Lipids of the midbrain in aged C57BL/6N mice (reversed-phase positive mode) (1 to 328 of 657)

Midbrain was dissected from 92-week-old wild-type C57BL/6N mice of both sexes after saline perfusion. Lipids were extracted with methanol and MTBE and analysed by reversed-phase liquid chromatography with positive-mode electrospray mass spectrometry.

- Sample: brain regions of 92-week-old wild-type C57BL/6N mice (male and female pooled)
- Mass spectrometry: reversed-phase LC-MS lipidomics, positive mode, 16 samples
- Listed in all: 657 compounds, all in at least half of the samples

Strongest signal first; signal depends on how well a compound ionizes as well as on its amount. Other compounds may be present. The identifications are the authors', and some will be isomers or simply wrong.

PC 16:0_18:1; PC 16:0_16:0; PC 16:0_18:0; PC 16:0_22:6; SM 18:1;O2/18:0; PC 18:0_20:4; PC 18:0_22:6; PC 18:1_18:1; PC 16:0_16:1; PC 18:1_22:6; PC 18:1_20:4; PC 16:0_18:2; PE 38:6; PC 14:0_16:0; SM 42:2;O2; SM 18:2;O2/18:0; PE O-37:1 or PE P-37:0.
PE 18:1_18:1; PE P-36:1 or PE O-36:2; Cholesterol; PE P-38:4 or PE O-38:5; PC O-34:1 or PC P-34:0; PE P-18:1_20:1 or PE O-18:2_20:1; PC P-32:0 or PC O-32:1; PE P-18:1_16:0 or PE O-18:2_16:0; PE P-18:1_22:4 or PE O-18:2_22:4; PC O-32:0; DG 18:0_20:4; SM 20:1;O2/18:0; PC 16:0_20:3; PC 18:0_20:1; PC 17:0_18:1; Cer 18:1;O2/18:0; PC 18:1_20:1.
PC 18:0_22:4; PE 18:0_22:4; PE O-18:1_22:4 or PE P-18:0_22:4; GlcCer 18:1;O2/24:1; PC 16:0_22:4; PE 36:4; HexCer 18:2;O2/24:1; HexCer 18:1;O2/24:1; SM 18:1;O2/16:0; PC 18:1_18:2; SHexCer 18:1;O2/24:1; DG 18:0_18:1; PC 16:0_17:1; PS 18:1_18:1; HexCer 18:1;O2/22:0; HexCer 18:1;O2/23:0; GlcCer 42:1;O2.
PC 20:1_20:1; SM 18:1;O2/22:0; HexCer 18:1;O2/18:0; PC 31:1; PC 15:0_16:0; PE P-36:4 or PE O-36:5; PC 20:1_20:4; DG 16:0_18:1; PC O-34:0; SM 15:0;O2/21:0; HexCer 19:1;O2/24:1; PE O-37:2 or PE P-37:1; LPC 18:1; PE O-38:6 or PE P-38:5; PC 18:0_18:0; PC O-36:3 or PC P-36:2; HexCer 18:1;O2/20:0.
HexCer 18:1;O2/24:2; Cer 18:2;O2/18:0; PS 18:0_22:4; PC 42:7; LPE 18:1; PE 44:12; Cer 18:1;O2/24:1; HexCer 18:2;O2/22:0; LPE 22:6; LPC 16:0; PC 37:1; HexCer d41:2; PC 22:6_22:6; PC 18:1_20:3; PC O-38:1 or PC P-38:0; PC 18:1_24:1; PI 36:4.
PC O-36:2 or PC P-36:1; SM 40:2;O2; PE 18:1_20:1; PC 38:3; CAR 16:0; PE 18:0_20:1; PC 36:1; PI 40:6; PC 24:0_18:1; PE 18:0_22:5; PC 16:0_22:5; SM 18:1;O2/23:0; PC 22:0_18:1; PI 34:0; PC 20:4_22:6; Cer 20:1;O2/18:0; PC 38:2.
PE O-34:1; PE P-18:1_20:2 or PE O-18:2_20:2; SHexCer 18:1;O2/24:1;O; HexCer 18:1;O2/26:5; SM 42:1;O2; PC 37:2; PC 17:0_20:4; DG 18:0_22:6; PC 41:2; SM 42:0;O2; PI 38:6; PC 18:0_20:3; HexCer 18:0;O3/21:1;O; PS 22:6_22:6; PE P-18:1_22:1 or PE O-18:2_22:1; PE P-18:1_20:3 or PE O-18:2_20:3; DG 16:0_20:4.
SHexCer 18:1;O2/24:0; LPE 18:0; PS 22:4_22:6; PE 18:1_18:2; PE 18:0_20:3; PC O-36:4 or PC P-36:3; LPE 20:1; SHexCer 18:1;O2/24:0;O; HexCer 18:0;O2/24:1; DG 18:2_20:4; HexCer 18:1;O2/25:0; PC O-36:1 or PC P-36:0; DG 18:1_18:1; PG 16:0_18:1; DG 18:1_20:4; PC 17:0_22:6; Sphingosine.
PC 34:0; PC O-34:2 or PC P-34:1; DG 16:0_18:0; PE 18:1_20:3; PC 16:0_24:4; PS 18:0_20:1; PE P-36:3 or PE O-36:4; PC 17:1_18:1; PE O-38:5 or PE P-38:4; PE O-36:1; PE 16:1_18:1; PC 20:2_20:4; PE O-42:11; PE O-40:10 or PE P-40:9; SM 36:1;O2; SM 38:0;O3; PC O-38:3 or PC P-38:2.
PC 20:4_20:4; PC 36:4; PC 23:0_18:1; PE 42:7; PE P-18:1_22:5 or PE O-18:2_22:5; PE O-39:5 or PE P-39:4; DG 18:0_20:1; DG 34:1; SM 40:0;O3; PC O-38:2 or PC P-38:1; DG 18:0_18:0; PE O-40:4; PC 18:2_20:4; CAR 18:1; PC O-38:6; CAR 18:0; PE O-42:9 or PE P-42:8.
SM 43:2;O2; SM 34:0;O2; TG 16:0_17:1_18:1; TG 16:0_16:0_18:1; Cer 18:1;O2/23:0; SM 38:0;O2; SHexCer 18:1;O2/24:2; BMP 22:6_22:6; PC 20:0_20:4; DG 16:0_16:0; PC 37:0; PC 18:0_24:4; PE O-40:6 or PE O-40:7; PC 16:1_22:6; PI 36:1; HexCer 18:2;O2/23:0; SHexCer 18:1;O2/23:0.
PC 24:1_20:4; PE P-16:0_24:4 or PE O-16:1_24:4; LPC 18:0; PE 42:10; PE O-42:10; PC O-39:7 or PC P-39:6; TG 16:0_18:0_18:1; PS 38:5; PS 40:2; PC 41:5; PC 16:1_20:4; PC 16:0_17:0; PC O-32:1 or PC P-32:0; DG 18:1_20:1; PE 19:0_18:1; PC 18:0_22:5; DG 18:0_20:3.
SHexCer 18:1;O2/25:1; HexCer d43:3; PE 16:1_20:4; HexCer 18:1;O2/22:1; HexCer 18:1;O2/24:0; TG 50:0; PE P-38:5 or PE O-38:6; PE O-22:4 or PE P-22:3; LPE O-18:2; LPC 20:4; PC 38:1; PE P-38:0 or PE O-38:1; SHexCer 18:1;O2/22:0; PE P-37:1 or PE O-37:2; PE P-40:1 or PE O-40:2; PS 38:3; PS 38:2.
DG 18:0_22:4; PE P-20:0_20:4 or PE O-20:1_20:4; HexCer 16:2;O2/24:0; LPE O-18:1 or LPE P-18:0; PC O-38:5; PS 40:1; CAR 20:4; DG 18:0_18:2; PC 35:0; PC 42:6; PC 36:5; PE O-33:1 or PE P-33:0; TG 14:0_16:0_18:0; PE O-40:9; PS 44:12; HexCer 18:0;O2/22:0; PE 16:0_20:3.
PC 40:7; Cer 41:1;O2; PC 22:1_20:4; Cer 42:1;O2; LPE 16:0; LPE 20:4; PC P-38:6 or PC O-38:7; PC 18:0_24:6; CAR 14:0; PE P-36:2 or PE O-36:3; PG 16:0_16:0; LPC 22:6; HexCer 18:2;O2/20:0; PE P-16:0_16:1; HexCer 37:0;O3; TG 16:0_18:1_22:6; PC 21:0_18:1.
PC 36:2; PE 40:6; PC 22:0_18:2; SM 42:1;O3; PC 39:2; PE O-40:5 or PE P-40:4; SM 42:0;O3; PE O-18:2_20:4 or PE P-18:1_20:4; TG 16:0_18:1_18:1; PG 18:2_18:2; PC 38:5; HexCer d42:3; HexCer 18:1;O2/26:1; HexCer 18:0;O2/24:2; PE 16:0_22:5; PC O-36:0; PI 38:4.
SM 40:0;O2; PE 41:6; PE 44:11; PC O-30:0; TG 16:0_18:0_20:0; PE 17:0_18:1; Hex2Cer 18:1;O2/18:0; HexCer 18:0;O2/24:0; PC O-40:7 or PC P-40:6; TG 16:0_16:0_22:6; PE 21:1; PE 18:1_22:1; PE 17:0_20:4; SHexCer 18:1;O2/22:1; PE 40:7; TG 56:7; PE P-39:2 or PE O-39:3.
PC 22:0_20:4; PS 42:2; PC 16:0_18:3; PC 16:0_22:0; PC 18:2_18:2; HexCer 18:1;O2/16:0; SM 36:2;O3; TG 16:0_18:0_22:6; PC 24:0_20:4; PC 42:5; PE P-18:1_24:1 or PE O-18:2_24:1; PC 58:6; PC 41:6; PC O-38:4 or PC P-38:3; Sphinganine; PE P-40:3 or PE O-40:4; PS 42:1.
Cer 18:2;O2/20:0; PC 42:9; PC 16:0_24:0; PC 38:4; DG 16:0_22:4; Sphingosine 20:1; PC 44:2; LPC 15:0; PC P-40:7 or PC O-40:8; PC 43:2; DG 16:0_18:2; DG 22:0_18:1; PC 35:2; PC 33:1; Cer 18:2;O2/24:1; DG 18:1_24:1; DG 20:1_20:4.
DG 24:0_18:1; PS 40:7; TG 16:0_22:6_22:6; Cer 18:0;O2/18:0; SM 18:2;O2/20:0.

Phosphatidylcholines head the list, followed by sphingomyelins, ether-linked PE plasmalogens and myelin cerebrosides such as HexCer 18:1;O2/24:1. Positive-mode intensities favour PC and SM and understate PE, PS and cholesterol.